**SHC2 (SHC-transforming protein 2) in Homo sapiens**

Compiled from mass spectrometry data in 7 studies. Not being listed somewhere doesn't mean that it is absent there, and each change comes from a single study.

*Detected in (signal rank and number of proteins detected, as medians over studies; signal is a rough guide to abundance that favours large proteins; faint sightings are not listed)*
- iPSC-derived neurons  rank 4200 of 7600 (2 studies, 3100 to 5300)
- prefrontal cortex  rank 4800 of 8500 (1 study)

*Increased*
- term vs second trimester gestation, in extracellular vesicles isolated from human amniotic fluid: 5.3x (n=6)
- 10 mM FAC vs untreated, in human Huh7 hepatoma cells: 1.6x (n=4)
- 10 mM FAC with copper vs untreated, in human Huh7 hepatoma cells: 2.1x (n=4)
- day 7 of neuronal induction vs undifferentiated iPSCs, in human iPSC-derived cells carrying doxycycline-inducible NGN2, cultured feeder-free: quantified only in Day 7 neurons (n=3)
- day 14 of neuronal induction vs undifferentiated iPSCs, in human iPSC-derived cells carrying doxycycline-inducible NGN2, cultured feeder-free: quantified only in Day 14 neurons (n=3)
- differentiation for 10 days vs undifferentiated, wild type, in human SH-SY5Y neuroblastoma cells: quantified only in WT differentiated 10 (n=3)